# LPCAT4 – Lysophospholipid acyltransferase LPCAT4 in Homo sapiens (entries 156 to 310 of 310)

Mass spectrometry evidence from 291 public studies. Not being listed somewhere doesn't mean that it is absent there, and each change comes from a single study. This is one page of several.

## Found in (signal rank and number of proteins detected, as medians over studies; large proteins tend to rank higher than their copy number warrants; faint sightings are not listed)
- colorectal tumor | no. 4800 of 8000 (2 studies, 4100 to 5400)
- HPAC cells | no. 4200 of 6100 (1 study)
- HMC3 cells | no. 4800 of 8100 (2 studies, 4200 to 5300)
- TEX cells | no. 4400 of 6800 (1 study)
- RKO cells | no. 4600 of 7300 (1 study)
- liver endothelial cells | no. 4900 of 8400 (1 study)
- HAP1 cells | no. 4500 of 7100 (2 studies, 4500 to 4600)
- aortic endothelial cells | no. 5000 of 8600 (1 study)
- mobilized peripheral blood CD34+ cells | no. 4900 of 8300 (1 study)
- lymphoma cell lines | no. 5200 of 9100 (1 study)
- OPM-2 cells | no. 4900 of 8100 (1 study)
- hepatic stellate cells | no. 4400 of 6400 (1 study)
- cardiac endothelial cells | no. 5000 of 8400 (1 study)
- Jurkat cells | no. 5000 of 8400 (3 studies, 3800 to 6200)
- DLD-1 cells | no. 5000 of 8100 (2 studies, 4500 to 5400)
- MCF7 cells | no. 5000 of 8300 (5 studies, 4300 to 5500)
- cardiac organoids | no. 4500 of 6600 (1 study)
- OV231 cells | no. 4700 of 7200 (1 study)
- SW620 cells | no. 4800 of 7300 (2 studies, 4600 to 4900)
- blood outgrowth endothelial cells | no. 5100 of 8300 (1 study)
- placenta barrier model | no. 4700 of 7000 (1 study)
- pericytes | no. 4500 of 6500 (1 study)
- Huh7 cells | no. 4800 of 7300 (2 studies, 4600 to 5000)
- PANC-1 cells | no. 5100 of 8200 (2 studies, 4700 to 5500)
- HepG2 cells | no. 5200 of 8300 (4 studies, 4600 to 5500)
- cerebral organoids | no. 5000 of 7800 (1 study)
- cancer cell lines | no. 4800 of 6900 (2 studies, 4600 to 5000)
- SW480 cells | no. 5300 of 8500 (3 studies, 5100 to 5900)
- iPSC-derived neural cells | no. 5200 of 8300 (1 study)
- NCI-H1568 cells | no. 4900 of 7200 (1 study)
- NCI-H2030 cells | no. 5200 of 7900 (1 study)
- gastric cancer cell lines | no. 5000 of 7500 (1 study)
- BE(2)-C cells | no. 5100 of 7400 (1 study)
- Calu-3 cells | no. 5100 of 7400 (2 studies, 5000 to 5100)
- K562 cells | no. 5400 of 8300 (2 studies, 4800 to 5900)
- LP-1 cells | no. 5300 of 8100 (1 study)
- SK-MEL-28 cells | no. 6200 of 11000 (1 study)
- Calu-3 cells (Homo sapiens with Severe acute respiratory syndrome coronavirus 2) | no. 5100 of 7400 (1 study)
- SH-SY5Y cells | no. 5500 of 8400 (5 studies, 4200 to 6000)
- T-ALL cells | no. 5200 of 7500 (1 study)
- iPSC-derived neuronal cells | no. 5300 of 7600 (1 study)
- HEK293 cells | no. 5700 of 8700 (5 studies, 2900 to 7300)
- LNCaP cells | no. 5800 of 8800 (1 study)
- foreskin fibroblasts | no. 5900 of 8800 (1 study)
- embryoid bodies | no. 6200 of 8900 (1 study)
- NCI-H660 cells | no. 6500 of 9500 (1 study)
- 1321N1 cells | no. 7100 of 11000 (1 study)
- Merkel cell carcinoma xenograft tumor (Homo sapiens with Mus musculus) | no. 7200 of 11000 (1 study)

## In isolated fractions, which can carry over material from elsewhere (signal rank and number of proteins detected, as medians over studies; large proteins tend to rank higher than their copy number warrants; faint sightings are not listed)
- THP-1 macrophages, lipid droplets | no. 170 of 1600 (1 study)
- SUM159PT cells, lipid droplets | no. 120 of 620 (1 study)
- HEK293T cells, REEP5-positive ER membrane vesicles | no. 600 of 3700 (1 study)
- PC-3 cells, membranes | no. 830 of 4600 (1 study)
- SK-N-AS cells, plasma membrane | no. 1300 of 4400 (1 study)
- angular gyrus, sarkosyl-insoluble fraction | no. 1900 of 7500 (1 study)

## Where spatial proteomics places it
- endoplasmic reticulum | Flp-In 293 cells, U2OS cells, HEK293 cells, THP-1 cells, iNeurons, A549 cells
- endoplasmic reticulum, including peroxisome | HCC827 cells, NCI-H322 cells, U251 cells

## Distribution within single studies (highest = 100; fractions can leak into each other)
- pancreas cancer cell lines 100, thyroid cancer cells 92, upper aerodigestive tract cancer cell lines 87, soft tissue cancer cell lines 75, down to haematopoietic and lymphoid cancer cell lines 45
- HCC70 cells 100, HCC1569 cells 51, HCC1954 cells 49, BT-549 cells 42, down to SK-BR-3 cells 30
- SUM149PT cells 100, MDA-MB-157 cells 76, HCC38 cells 62, HCC1143 cells 53, down to HCC1419 cells 34
- HCC1937 cells 100, SUM185PE cells 80, HCC2157 cells 72, MDA-MB-453 cells 62, down to MDA-MB-468 cells 46
- NALL-1 cells 100, TALL-104 cells 99, HPB-ALL cells 91, COG-LL-356h cells 87, down to COG-LL-402h cells 34
- SU.86.86 cells 100, TT cells 59, COR-L24 cells 36, KYSE-270 cells 27
- CAL-33 cells 100, SK-N-AS cells 69, HEK293T cells 45, Jurkat cells 42
- fractions of HEK293T cells: REEP5-positive ER membrane vesicles 100, microsomes 10, whole 4

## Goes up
- human acute myeloid leukaemia cells | TGS1 knockdown vs control shRNA | 1.5× (n=3)
- primary B cells isolated from human peripheral blood and cultured | EBV infection (4 days) vs uninfected | 1.8× (n=3)
- primary B cells isolated from human peripheral blood and cultured | EBV infection (7 days) vs uninfected | 2.1× (n=3)
- primary B cells isolated from human peripheral blood and cultured | EBV infection (14 days) vs uninfected | 2.3× (n=3)
- primary B cells isolated from human peripheral blood and cultured | EBV infection (28 days) vs uninfected | 2.5× (n=3)
- differentiated epithelial cells of human colon organoids grown in vitro vs stem cells of human colon organoids grown in vitro | differentiated cells vs stem cells | 1.9× (n=3)
- human colorectal cancer patient-derived organoid cells | IKKα knockout vs wild type | 3.9× (n=3)
- cultured human cells | STM METTL3 inhibitor vs DMSO | 1.8× (n=4)
- esophageal biopsies from humans | Barrett's esophagus vs normal esophagus | 1.8× (n=5)
- microdissected parenchymal regions of pancreas from pancreatic ductal adenocarcinoma patients | neoplastic parenchyma vs histologically healthy acinar parenchyma | 2× (n=9)
- human HEK293T cells | DMAC1 knockout vs wild type | 1.6× (n=3)
- human HEK293T cells | NDUFAF1 knockout vs wild type | 2× (n=3)
- human HFF-1 foreskin fibroblasts | HCMV infection (72 h) vs mock, in wild-type cells | 1.8× (n=4)
- NP-40-soluble fraction of human IMR90 lung fibroblasts | replicative senescent vs proliferative, both ATP-supplemented | 3× (n=4)
- human iPSC-derived NGN2-induced glial-free excitatory neurons (igNeurons) differentiated from iPSCs | 9 days of differentiation vs undifferentiated iPSCs | 1.7× (n=3)
- human iPSC-derived NGN2-induced glial-free excitatory neurons (igNeurons) differentiated from iPSCs | day 40 neurons vs undifferentiated iPSCs | 3× (n=3)
- human iPSC-derived cells carrying doxycycline-inducible NGN2, cultured feeder-free | day 14 of neuronal induction vs undifferentiated iPSCs | 1.6× (n=3)
- human iPSC-derived cardiomyocytes | day 60 vs day 5 of maturation, cTnC D65A mutant | 9× (n=3)
- human induced pluripotent stem cells differentiated into keratinocytes in culture | day 17 of differentiation vs day 0 | 1.5× (n=5)
- human KOLF2.1J iPSCs differentiated into neurons in culture | day 14 of neuronal differentiation vs undifferentiated iPSCs | 1.5× (n=5)
- human KOLF2.1J iPSCs differentiated into neurons in culture | day 21 of neuronal differentiation vs undifferentiated iPSCs | 1.9× (n=5)
- human K029A melanoma cells | chronic BRAF-inhibitor resistant vs parental, both DMSO-treated | 2.3× (n=3)
- immortalized human KM155C25 skeletal muscle satellite cells | differentiation day 3 (72 h) vs proliferating myoblasts (day -1) | 1.4× (n=3)
- immortalized human KM155C25 skeletal muscle satellite cells | differentiation day 4 (96 h) vs proliferating myoblasts (day -1) | 1.5× (n=3)
- human MCF7 breast cancer cells | long-term estrogen-deprived (LTED) vs parental, both serum-starved and unstimulated | 1.7× (n=3)
- human MDA-MB-231 breast cancer cells | palbociclib (7 days) vs DMSO, in serum-containing medium | 1.9× (n=2)
- human MDA-MB-231 breast cancer cells | palbociclib (7 days) vs DMSO, serum-free medium for the last 24 h | 1.9× (n=3)
- primary human myotubes differentiated in culture from skeletal muscle myoblasts in serum-free medium | day 10 vs day 1 of differentiation, without IGF1 | 3.2× (n=4)
- human PaTu-8988T pancreatic cancer cells | 5 uM brequinar (24 h) vs DMSO | 1.4× (n=3)
- human PC3 prostate cancer cells vs human RWPE-1 benign prostate epithelial cells | PC3 prostate cancer cells vs benign RWPE-1 cells, both in MEM | 2.8× (n=3)
- laser-microdissected cells from formalin-fixed prostate tissue of a patient with signet ring cell carcinoma | signet ring carcinoma cells vs non-cancerous epithelial cells | 4.3× (n=3)
- human ReNcell neural stem cells differentiated into neurons | day 18 vs day 0 of neuronal induction, 2D culture | 1.3× (n=2)
- human RPE1 cells arrested in G1 with palbociclib | palbociclib 6 days vs 2 days | 1.7× (n=3)
- human RPE1 cells arrested in G1 with palbociclib | palbociclib alone (enlarged) vs palbociclib plus Torin1 for 6 days | 1.7× (n=3)
- human RPE1 cells arrested in G1 with palbociclib | enlarged cells vs contact-inhibited cells, both in palbociclib for 6 days | 1.7× (n=3)
- human SW1222 colorectal cancer cells | hypoxia vs normoxia, both at pH 6.4 | 1.6× (n=3)
- human SW1222 colorectal cancer cells | acidic pH 6.4 vs pH 7.4, both in hypoxia | 1.7× (n=3)
- human naive pluripotent stem cells differentiated in 2D culture toward trophectoderm | 2% DMSO vs N2B27 medium without DMSO | 2.1×
- human U937 promonocytic cells | DON vs untreated | 1.3× (n=3)
- human U937 promonocytic cells | DON plus prostratin vs untreated | 1.4× (n=3)

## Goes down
- human A1847 ovarian cancer cells | dBET6-resistant vs parental | 2× (n=4)
- human A375 melanoma cells | CR-1-31-B (10 nM, 36 h) vs DMSO | 2.4× (n=4)
- BRAF-inhibitor-resistant human A375R melanoma cells selected with PLX4032 | CR-1-31-B (10 nM, 36 h) vs DMSO | 1.9× (n=4)
- human ASC/TERT1 adipose-derived mesenchymal stem cells carrying an empty vector | osteogenic induction for 14 days vs growth medium (day 0), mock control cells | 1.7× (n=3)
- brain tissue from human donors | c9+FTLD-TDP vs healthy control | 3.6× (n=10)
- engineered cardiac microtissues from human embryonic stem cell-derived cardiomyocytes and fibroblasts | hESC-macrophage engraftment vs no macrophages, day 3 | 1.8× (n=7)
- colorectal carcinoma tissue vs colorectal adenoma tissue | colorectal cancer vs adenoma | 1.6× (n=30)
- primary human coronary artery endothelial cells cultured for 7 days | 1% O2 vs 20% O2 for 7 days | quantified only in 20% O2 (n=5)
- CT5-3hTERT cancer-associated fibroblast spheroids | omipalisib vs DMSO | 2.1× (n=3)
- cultured human cells (FamC set) | Torin vs DMSO | 1.4× (n=4)
- human HEK293T cells | chronic heat stress 39 °C for 1 day vs 37 °C, wild type | 1.6× (n=3)
- human HT-29 colorectal adenocarcinoma cells | 25 µM mitragynine (24 h) vs DMSO vehicle | 1.7× (n=5)
- human HT-29 colorectal adenocarcinoma cells | 50 µM mitragynine (24 h) vs DMSO vehicle | 1.9× (n=5)
- proliferative early-passage human IMR90 lung fibroblasts | DMAG-17 (3 days) vs untreated | 1.6× (n=3)
- induced hepatocytes differentiated from human iPSCs in culture vs human induced pluripotent stem cells | induced hepatocytes vs iPSCs, both control | 1.5× (n=5)
- H9 human embryonic stem cells differentiating into induced neurons by NGN2 induction | day 1 vs day 0 of neuronal differentiation | 1.4× (n=2)
- H9 human embryonic stem cells differentiating into induced neurons by NGN2 induction | day 4 vs day 0 of neuronal differentiation | 1.3× (n=2)
- H9 human embryonic stem cells differentiating into induced neurons by NGN2 induction | day 6 vs day 0 of neuronal differentiation | 1.4× (n=2)
- H9 human embryonic stem cells differentiating into induced neurons by NGN2 induction | day 8 vs day 0 of neuronal differentiation | 1.4× (n=2); this study has 2 more such comparisons
- human induced pluripotent stem cells differentiated into keratinocytes in culture | passage 0 vs day 17 of differentiation | 2.5× (n=5)
- human KOLF2.1J iPSCs differentiated into neurons in culture | day 3 of neuronal differentiation vs undifferentiated iPSCs | 1.7× (n=5)
- human jejunal enteroids derived from adult stem cells | apical-out suspension culture vs Matrigel culture, both in differentiation medium for 6 days | 2.4× (n=4)
- fresh-frozen tumour tissue from patients with liver or bile duct cancers | hepatocellular carcinoma vs intrahepatic cholangiocarcinoma on normal liver | 6.7× (n=6)
- human LNCaP prostate cancer cells vs human RWPE-1 benign prostate epithelial cells | LNCaP prostate cancer cells vs benign RWPE-1 cells, both in MEM | 1.9× (n=3)
- human MDA-MB-231 triple-negative breast cancer cells | TR-57 (150 nM, 48 h) vs DMSO vehicle | 1.6× (n=11)
- primary human myotubes differentiated in culture from skeletal muscle myoblasts in serum-free medium | IGF1 supplementation vs none, day 7 of differentiation | 3.3× (n=4)
- primary human myotubes differentiated in culture from skeletal muscle myoblasts in serum-free medium | IGF1 supplementation vs none, day 8 of differentiation | 3.8× (n=4)
- primary human myotubes differentiated in culture from skeletal muscle myoblasts in serum-free medium | IGF1 supplementation vs none, day 9 of differentiation | 2.4× (n=4)
- human OE33 oesophageal adenocarcinoma cells | radioresistant OE33R vs parental radiosensitive OE33P | 1.6× (n=4)
- human PC-3 prostate cancer cells | long-term zinc treatment vs untreated | 3.8× (n=3)
- human RD embryonal rhabdomyosarcoma cells | STAU1 knockdown vs control | 1.6× (n=3)
- human ReNcell neural stem cells differentiated into neurons | day 3 vs day 0 of neuronal induction, 3D culture | 1.7× (n=2)
- human ReNcell neural stem cells differentiated into neurons | day 8 vs day 0 of neuronal induction, 3D culture | 1.6× (n=2)
- human ReNcell neural stem cells differentiated into neurons | day 18 vs day 0 of neuronal induction, 3D culture | 1.4× (n=2)
- in vitro differentiated human SGBS adipocytes | rosiglitazone vs DMSO (4 days) | 1.6× (n=4)
- laser-microdissected grey matter of temporal cortex from human post-mortem brain | semantic dementia vs non-demented controls | 1.6× (n=22)

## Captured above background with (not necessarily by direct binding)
- anti-FLAG pull-downs from human BT-12 atypical teratoid rhabdoid tumor cells | 3xFLAG-AMBRA1 pull-down vs 3xFLAG alone, both with pevonedistat | 3.7× (n=5)
- anti-FLAG pull-downs from human BT-16 atypical teratoid rhabdoid tumor cells | 3xFLAG-AMBRA1 pull-down vs 3xFLAG alone, both with pevonedistat | 3.3× (n=5)
- anti-FLAG pull-downs from human CHLA-06 atypical teratoid rhabdoid tumor cells | 3xFLAG-AMBRA1 pull-down vs 3xFLAG alone, both with pevonedistat | 3.9× (n=5)
- anti-FLAG pull-downs from human CHLA-266 atypical teratoid rhabdoid tumor cells | 3xFLAG-AMBRA1 pull-down vs 3xFLAG alone, both with pevonedistat | 5.8× (n=5)
- Strep-Tactin pull-downs from human HEK293 Jump-In cells expressing Strep-HA tagged bait | SLC6A8 wild-type pull-down vs GFP alone | 19× (n=2)
- anti-FLAG pull-downs from human HEK293T cells co-expressing PLD3 and FICD | PLD3-FLAG pull-down vs untagged PLD3 control | quantified only in PLD3-FLAG bait (n=3)
- anti-HA pull-downs from human HT29 colorectal cancer cells with doxycycline-induced transgene | POU5F1B-HA pull-down vs GFP control | 4.1× (n=3)
- anti-FLAG pull-downs from human MDA-MB-231 cells | Flag-UBL3 pull-down vs Flag empty vector | quantified only in Flag-UBL3 (n=3)

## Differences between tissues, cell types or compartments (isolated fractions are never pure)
- Homo sapiens CD4+ T cells | membrane/organelle fraction vs cytosol, resting cells | 4.4× higher (n=3)
- Homo sapiens | immortalized HCMEC/D3 cells vs primary HBMVEC | 1.5× lower (n=3)
- Homo sapiens | HCT116 vs HCT15 cells, both with BSA vehicle | 1.5× higher (n=6)
- human HEK293T cells expressing cleavable epitope-tagged REEP5 | microsomes vs cell lysate | 2.2× higher (n=3)
- human neural stem cells | nucleus vs cytosol | 1.8× higher (n=4)

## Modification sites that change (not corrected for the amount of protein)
- S2 phosphorylation (Q643R3): human cardiac myocytes (HCM) in culture | 10% serum (10 min) vs untreated | 21× lower (n=4)
- S504 phosphorylation (Q643R3): human HaCaT cells | 10% serum (10 min) vs untreated | 2.5× higher (n=4)